**CTHT_0048590 (Dihydrolipoamide dehydrogenase) in Chaetomium thermophilum [G0SB20]**

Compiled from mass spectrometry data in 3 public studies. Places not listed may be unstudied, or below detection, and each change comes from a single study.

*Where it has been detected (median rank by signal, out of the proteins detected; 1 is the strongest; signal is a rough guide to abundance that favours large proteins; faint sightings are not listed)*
* mycelium [#48 of 3700 (1 study)]
* cultured cells [#260 of 5000 (1 study)]

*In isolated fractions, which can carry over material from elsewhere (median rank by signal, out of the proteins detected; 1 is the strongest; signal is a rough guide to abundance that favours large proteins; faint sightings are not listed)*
* cultured cells, high-molecular-weight SEC fractions [#110 of 3000 (1 study)]